Bacteroides thetaiotaomicron BT_1007 (Putative lipoprotein) [Q8A910]

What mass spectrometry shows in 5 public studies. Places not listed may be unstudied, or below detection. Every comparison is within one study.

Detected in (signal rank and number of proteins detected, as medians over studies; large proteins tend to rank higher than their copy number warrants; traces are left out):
* cultured cells [no. 560 of 1900 (4 studies, 450 to 590)]
* cultured cells (Bacteroides thetaiotaomicron with Agathobacter rectalis) [no. 580 of 2000 (1 study)]

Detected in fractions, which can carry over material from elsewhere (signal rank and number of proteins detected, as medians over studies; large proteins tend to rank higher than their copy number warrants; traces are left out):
* cultured cells, outer membrane vesicles [no. 130 of 760 (1 study)]

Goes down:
* Bacteroides thetaiotaomicron VPI-5482 cultures in minimal medium | egg-white protein vs glucose as sole carbon source | 2.3-fold (n=3)
* Bacteroides thetaiotaomicron VPI-5482 cultures in minimal medium | mucin vs glucose as sole carbon source | 2.1-fold (n=3)
* Bacteroides thetaiotaomicron VPI-5482 cultures in minimal medium | soy protein vs glucose as sole carbon source | 2.3-fold (n=3)